Title: Proteins captured in living Staphylococcus aureus USA300 JE2 by a 6 µM photo-affinity probe of L15

Live Staphylococcus aureus USA300 Lac (JE2) cells were exposed to 6 µM L15-P or DMSO and then UV-irradiated to crosslink the probe to nearby proteins. L15-P is a photo-crosslinking, clickable analogue of the alkyl guanidinium antibiotic L15. Labelled proteins were clicked to biotin and enriched on streptavidin beads. L15 is thought to act partly by overactivating the essential signal peptidase SpsB.

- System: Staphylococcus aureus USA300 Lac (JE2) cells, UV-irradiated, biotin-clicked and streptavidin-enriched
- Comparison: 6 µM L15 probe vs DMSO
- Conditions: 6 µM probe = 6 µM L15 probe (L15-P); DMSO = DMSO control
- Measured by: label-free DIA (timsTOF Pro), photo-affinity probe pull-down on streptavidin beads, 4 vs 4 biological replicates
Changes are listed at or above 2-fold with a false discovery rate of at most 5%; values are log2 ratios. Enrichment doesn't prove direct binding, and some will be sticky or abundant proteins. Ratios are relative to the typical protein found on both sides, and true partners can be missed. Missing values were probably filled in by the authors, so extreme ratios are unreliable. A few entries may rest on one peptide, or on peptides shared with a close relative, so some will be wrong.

Of 1547 proteins tested, 96 were enriched.

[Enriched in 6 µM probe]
{"symbol": "SAUSA300_1519", "protein_name": "GTP cyclohydrolase 1 type 2 homolog", "log2_ratio": "+5.0", "consistent_replicates": "4/4", "q": "2e-08"}
{"symbol": "tenA", "protein_name": "Aminopyrimidine aminohydrolase", "log2_ratio": "+4.3", "consistent_replicates": "4/4", "q": "8e-07"}
{"symbol": "SAUSA300_0393", "protein_name": "DUF1304 domain-containing protein", "log2_ratio": "+4.1", "consistent_replicates": "4/4", "q": "9e-06"}
{"symbol": "SAUSA300_2529", "protein_name": "PhnB-like domain-containing protein", "log2_ratio": "+3.9", "consistent_replicates": "4/4", "q": "2e-06"}
{"symbol": "SAUSA300_0237", "protein_name": "Inosine-uridine preferring nucleoside hydrolase", "log2_ratio": "+3.7", "consistent_replicates": "4/4", "q": 0.0006}
{"symbol": "SAUSA300_2518", "protein_name": "Uncharacterized hydrolase SAUSA300_2518", "log2_ratio": "+3.6", "consistent_replicates": "4/4", "q": "2e-05"}
{"symbol": "SAUSA300_2125", "protein_name": "Iron-sulfur cluster carrier protein", "log2_ratio": "+3.5", "consistent_replicates": "4/4", "q": "3e-06"}
{"symbol": "mepA", "protein_name": "Multidrug export protein MepA", "log2_ratio": "+3.4", "consistent_replicates": "4/4", "q": 0.0005}
{"symbol": "SAUSA300_0987", "protein_name": "Cytochrome D ubiquinol oxidase, subunit II", "log2_ratio": "+3.3", "consistent_replicates": "4/4", "q": 0.005}
{"symbol": "SAUSA300_1172", "protein_name": "Peptidase, M16 family", "log2_ratio": "+3.3", "consistent_replicates": "4/4", "q": 0.001}
{"symbol": "esaA", "protein_name": "Type VII secretion system accessory factor EsaA", "log2_ratio": "+3.1", "consistent_replicates": "4/4", "q": 0.001}
{"symbol": "SAUSA300_1084", "protein_name": "YggT family protein", "log2_ratio": "+3.1", "consistent_replicates": "4/4", "q": 0.005}
{"symbol": "oppB", "protein_name": "Oligopeptide ABC transporter, permease protein", "log2_ratio": "+3.1", "consistent_replicates": "4/4", "q": 0.0002}
{"symbol": "SAUSA300_1795", "protein_name": "UPF0342 protein SAUSA300_1795", "log2_ratio": "+2.9", "consistent_replicates": "4/4", "q": 0.03}
{"symbol": "pepS", "protein_name": "Aminopeptidase PepS", "log2_ratio": "+2.9", "consistent_replicates": "4/4", "q": "3e-06"}
{"symbol": "SAUSA300_2272", "protein_name": "Activator of Hsp90 ATPase homologue 1/2-like C-terminal domain-containing protein", "log2_ratio": "+2.9", "consistent_replicates": "4/4", "q": 0.006}
{"symbol": "SAUSA300_0313", "protein_name": "Putative nucleoside permease NupC", "log2_ratio": "+2.9", "consistent_replicates": "4/4", "q": 0.02}
{"symbol": "spsB", "protein_name": "Signal peptidase I", "log2_ratio": "+2.9", "consistent_replicates": "4/4", "q": "2e-06"}
{"symbol": "nupC", "protein_name": "Pyrimidine nucleoside transport protein", "log2_ratio": "+2.9", "consistent_replicates": "4/4", "q": "2e-05"}
{"symbol": "SAUSA300_0591", "protein_name": "Acetyltransferase, GNAT family", "log2_ratio": "+2.8", "consistent_replicates": "4/4", "q": 0.004}
{"symbol": "SAUSA300_0631", "protein_name": "Putative nucleoside transporter", "log2_ratio": "+2.8", "consistent_replicates": "4/4", "q": "2e-05"}
{"symbol": "SAUSA300_2472", "protein_name": "Putative membrane protein", "log2_ratio": "+2.6", "consistent_replicates": "4/4", "q": "8e-05"}
{"symbol": "SAUSA300_0443", "protein_name": "YibE/F-like protein", "log2_ratio": "+2.6", "consistent_replicates": "4/4", "q": 0.0004}
{"symbol": "SAUSA300_1899", "protein_name": "Isochorismatase-like domain-containing protein", "log2_ratio": "+2.5", "consistent_replicates": "4/4", "q": "6e-06"}
{"symbol": "tig", "protein_name": "Trigger factor", "log2_ratio": "+2.5", "consistent_replicates": "4/4", "q": 0.0003}
{"symbol": "SAUSA300_0922", "protein_name": "Membrane protein, TerC family", "log2_ratio": "+2.4", "consistent_replicates": "4/4", "q": 0.006}
{"symbol": "mscL", "protein_name": "Large-conductance mechanosensitive channel", "log2_ratio": "+2.4", "consistent_replicates": "4/4", "q": 0.005}
{"symbol": "SAUSA300_2316", "protein_name": "Acetyltransferase, GNAT family", "log2_ratio": "+2.3", "consistent_replicates": "4/4", "q": 0.0004}
{"symbol": "pdhB", "protein_name": "Pyruvate dehydrogenase E1 component, beta subunit", "log2_ratio": "+2.3", "consistent_replicates": "4/4", "q": 0.002}
{"symbol": "SAUSA300_0687", "protein_name": "Putative hemolysin", "log2_ratio": "+2.3", "consistent_replicates": "4/4", "q": 0.0002}
{"symbol": "SAUSA300_1904", "protein_name": "Uncharacterized protein", "log2_ratio": "+2.2", "consistent_replicates": "4/4", "q": "8e-07"}
{"symbol": "SAUSA300_1543", "protein_name": "Heme chaperone HemW", "log2_ratio": "+2.1", "consistent_replicates": "4/4", "q": 0.0008}
{"symbol": "pfoR", "protein_name": "Perfringolysin O regulator protein", "log2_ratio": "+2.1", "consistent_replicates": "4/4", "q": 0.0002}
{"symbol": "SAUSA300_2246", "protein_name": "YokE-like PH domain-containing protein", "log2_ratio": "+2.0", "consistent_replicates": "4/4", "q": 0.01}
{"symbol": "purL", "protein_name": "Phosphoribosylformylglycinamidine synthase subunit PurL", "log2_ratio": "+2.0", "consistent_replicates": "4/4", "q": "8e-07"}
{"symbol": "SAUSA300_0349", "protein_name": "DUF1398 domain-containing protein", "log2_ratio": "+2.0", "consistent_replicates": "4/4", "q": "6e-05"}
{"symbol": "SAUSA300_0111", "protein_name": "Uncharacterized protein", "log2_ratio": "+2.0", "consistent_replicates": "4/4", "q": 0.005}
{"symbol": "greA", "protein_name": "Transcription elongation factor GreA", "log2_ratio": "+2.0", "consistent_replicates": "4/4", "q": 0.001}
{"symbol": "pyrR", "protein_name": "Bifunctional protein PyrR", "log2_ratio": "+1.9", "consistent_replicates": "4/4", "q": 0.008}
{"symbol": "SAUSA300_1324", "protein_name": "Probable queuosine precursor transporter", "log2_ratio": "+1.9", "consistent_replicates": "4/4", "q": 0.01}
{"symbol": "SAUSA300_2380", "protein_name": "AraC effector-binding domain-containing protein", "log2_ratio": "+1.9", "consistent_replicates": "4/4", "q": 0.005}
{"symbol": "tcaB", "protein_name": "Bcr/CflA family efflux transporter", "log2_ratio": "+1.8", "consistent_replicates": "4/4", "q": 0.004}
{"symbol": "SAUSA300_2133", "protein_name": "Transporter gate domain protein", "log2_ratio": "+1.8", "consistent_replicates": "4/4", "q": 0.001}
{"symbol": "SAUSA300_2579", "protein_name": "N-acetylmuramoyl-L-alanine amidase domain protein", "log2_ratio": "+1.8", "consistent_replicates": "4/4", "q": 0.04}
{"symbol": "SAUSA300_2169", "protein_name": "Uncharacterized protein", "log2_ratio": "+1.8", "consistent_replicates": "4/4", "q": 0.04}
{"symbol": "SAUSA300_0979", "protein_name": "Thiamine ABC transporter permease", "log2_ratio": "+1.7", "consistent_replicates": "4/4", "q": 0.0003}
{"symbol": "SAUSA300_1892", "protein_name": "UPF0316 protein SAUSA300_1892", "log2_ratio": "+1.7", "consistent_replicates": "4/4", "q": 0.0004}
{"symbol": "SAUSA300_1509", "protein_name": "Peptidase, rhomboid family", "log2_ratio": "+1.7", "consistent_replicates": "4/4", "q": "3e-05"}
{"symbol": "SAUSA300_1354", "protein_name": "Uncharacterized protein", "log2_ratio": "+1.7", "consistent_replicates": "4/4", "q": 0.002}
{"symbol": "azoR", "protein_name": "FMN-dependent NADH:quinone oxidoreductase", "log2_ratio": "+1.6", "consistent_replicates": "4/4", "q": 0.01}
{"symbol": "rex", "protein_name": "Redox-sensing transcriptional repressor Rex", "log2_ratio": "+1.6", "consistent_replicates": "4/4", "q": 0.02}
{"symbol": "fnbA", "protein_name": "Fibronectin-binding protein A", "log2_ratio": "+1.6", "consistent_replicates": "4/4", "q": 0.01}
{"symbol": "SAUSA300_0483", "protein_name": "Tetrapyrrole methylase family protein", "log2_ratio": "+1.6", "consistent_replicates": "4/4", "q": 0.02}
{"symbol": "mtnN", "protein_name": "5'-methylthioadenosine/S-adenosylhomocysteine nucleosidase", "log2_ratio": "+1.6", "consistent_replicates": "4/4", "q": "4e-05"}
{"symbol": "atpB", "protein_name": "ATP synthase subunit a", "log2_ratio": "+1.6", "consistent_replicates": "4/4", "q": 0.0008}
{"symbol": "fruB", "protein_name": "Tagatose-6-phosphate kinase", "log2_ratio": "+1.6", "consistent_replicates": "4/4", "q": 0.005}
{"symbol": "SAUSA300_1572", "protein_name": "UPF0473 protein SAUSA300_1572", "log2_ratio": "+1.5", "consistent_replicates": "4/4", "q": 0.01}
{"symbol": "SAUSA300_1199", "protein_name": "Putative aluminium resistance protein", "log2_ratio": "+1.5", "consistent_replicates": "4/4", "q": 0.001}
{"symbol": "SAUSA300_0540", "protein_name": "HAD-superfamily hydrolase, subfamily IA, variant 1", "log2_ratio": "+1.5", "consistent_replicates": "4/4", "q": 0.03}
{"symbol": "SAUSA300_0328", "protein_name": "Lipoate--protein ligase", "log2_ratio": "+1.5", "consistent_replicates": "4/4", "q": "8e-05"}
{"symbol": "rplJ", "protein_name": "Large ribosomal subunit protein uL10", "log2_ratio": "+1.4", "consistent_replicates": "4/4", "q": 0.004}
{"symbol": "ecfT", "protein_name": "Energy-coupling factor transporter transmembrane protein EcfT", "log2_ratio": "+1.4", "consistent_replicates": "4/4", "q": 0.005}
{"symbol": "crtN", "protein_name": "4,4'-diapophytoene desaturase (4,4'-diaponeurosporene-forming)", "log2_ratio": "+1.4", "consistent_replicates": "4/4", "q": "5e-05"}
{"symbol": "SAUSA300_1847", "protein_name": "Putative multidrug export ATP-binding/permease protein SAUSA300_1847", "log2_ratio": "+1.4", "consistent_replicates": "4/4", "q": 0.02}
{"symbol": "ldh1", "protein_name": "L-lactate dehydrogenase 1", "log2_ratio": "+1.4", "consistent_replicates": "4/4", "q": 0.001}
{"symbol": "SAUSA300_1064", "protein_name": "Transporter, TRAP family", "log2_ratio": "+1.4", "consistent_replicates": "4/4", "q": 0.05}
{"symbol": "fadD", "protein_name": "Acyl-CoA dehydrogenase FadD", "log2_ratio": "+1.4", "consistent_replicates": "4/4", "q": 0.0002}
{"symbol": "lgt", "protein_name": "Phosphatidylglycerol--prolipoprotein diacylglyceryl transferase", "log2_ratio": "+1.3", "consistent_replicates": "4/4", "q": 0.0003}
{"symbol": "putA", "protein_name": "Proline dehydrogenase", "log2_ratio": "+1.3", "consistent_replicates": "4/4", "q": "6e-05"}
{"symbol": "asp23", "protein_name": "Alkaline shock protein 23", "log2_ratio": "+1.3", "consistent_replicates": "4/4", "q": 0.001}
{"symbol": "mgtE", "protein_name": "Magnesium transporter MgtE", "log2_ratio": "+1.3", "consistent_replicates": "4/4", "q": 0.02}
{"symbol": "SAUSA300_0675", "protein_name": "Uncharacterized protein", "log2_ratio": "+1.2", "consistent_replicates": "4/4", "q": 0.04}
{"symbol": "SAUSA300_0980", "protein_name": "Putative membrane protein", "log2_ratio": "+1.2", "consistent_replicates": "4/4", "q": 0.001}
{"symbol": "SAUSA300_1231", "protein_name": "Gamma-aminobutyrate permease", "log2_ratio": "+1.2", "consistent_replicates": "4/4", "q": 0.005}
{"symbol": "ubiE", "protein_name": "Menaquinone biosynthesis methyltransferase ubiE", "log2_ratio": "+1.2", "consistent_replicates": "4/4", "q": 0.03}
{"symbol": "hemH", "protein_name": "Coproporphyrin III ferrochelatase", "log2_ratio": "+1.2", "consistent_replicates": "4/4", "q": "2e-05"}
{"symbol": "trpD", "protein_name": "Anthranilate phosphoribosyltransferase", "log2_ratio": "+1.2", "consistent_replicates": "4/4", "q": 0.03}
{"symbol": "SAUSA300_0108", "protein_name": "Antigen, 67 kDa", "log2_ratio": "+1.2", "consistent_replicates": "4/4", "q": 0.02}
{"symbol": "bccT", "protein_name": "Choline/carnitine/betaine transporter, BCCT family", "log2_ratio": "+1.2", "consistent_replicates": "4/4", "q": 0.003}
{"symbol": "lspA", "protein_name": "Lipoprotein signal peptidase", "log2_ratio": "+1.2", "consistent_replicates": "4/4", "q": 0.02}
{"symbol": "SAUSA300_0640", "protein_name": "Putative membrane protein", "log2_ratio": "+1.1", "consistent_replicates": "4/4", "q": 0.02}
{"symbol": "SAUSA300_0383", "protein_name": "DNA-binding protein", "log2_ratio": "+1.1", "consistent_replicates": "4/4", "q": 0.04}
{"symbol": "tuf", "protein_name": "Elongation factor Tu", "log2_ratio": "+1.1", "consistent_replicates": "4/4", "q": 0.0006}
{"symbol": "SAUSA300_0518", "protein_name": "NYN domain-containing protein", "log2_ratio": "+1.1", "consistent_replicates": "4/4", "q": 0.002}
{"symbol": "purM", "protein_name": "Phosphoribosylformylglycinamidine cyclo-ligase", "log2_ratio": "+1.1", "consistent_replicates": "4/4", "q": 0.007}
{"symbol": "nusG", "protein_name": "Transcription termination/antitermination protein NusG", "log2_ratio": "+1.1", "consistent_replicates": "4/4", "q": 0.0006}
{"symbol": "tetR", "protein_name": "Biofilm operon icaADBC HTH-type negative transcriptional regulator IcaR", "log2_ratio": "+1.1", "consistent_replicates": "4/4", "q": 0.0005}
{"symbol": "SAUSA300_0289", "protein_name": "TIGR01741 family protein", "log2_ratio": "+1.1", "consistent_replicates": "4/4", "q": 0.01}
{"symbol": "SAUSA300_2209", "protein_name": "Uncharacterized protein", "log2_ratio": "+1.1", "consistent_replicates": "4/4", "q": 0.0008}
{"symbol": "mntH", "protein_name": "Divalent metal cation transporter MntH", "log2_ratio": "+1.0", "consistent_replicates": "4/4", "q": 0.04}
{"symbol": "SAUSA300_0643", "protein_name": "Acetyltransferase, GNAT family", "log2_ratio": "+1.0", "consistent_replicates": "4/4", "q": 0.004}
{"symbol": "SAUSA300_1070", "protein_name": "Acetyltransferase, GNAT family", "log2_ratio": "+1.0", "consistent_replicates": "4/4", "q": 0.03}
{"symbol": "SAUSA300_1361", "protein_name": "Heptaprenyl pyrophosphate synthase subunit A", "log2_ratio": "+1.0", "consistent_replicates": "4/4", "q": 0.0004}
{"symbol": "SAUSA300_2490", "protein_name": "Regulatory protein, TetR family", "log2_ratio": "+1.0", "consistent_replicates": "4/4", "q": 0.02}
{"symbol": "SAUSA300_0274", "protein_name": "Uncharacterized protein", "log2_ratio": "+1.0", "consistent_replicates": "4/4", "q": 0.0003}
{"symbol": "SAUSA300_0656", "protein_name": "DUF985 domain-containing protein", "log2_ratio": "+1.0", "consistent_replicates": "4/4", "q": 0.0008}

A GTP cyclohydrolase homolog, TenA and a DUF1304 protein give the strongest enrichment. SpsB is enriched more than seven-fold. Integral membrane transporters and permeases make up much of the list, so some enrichment may reflect the probe partitioning into the membrane and not specific binding.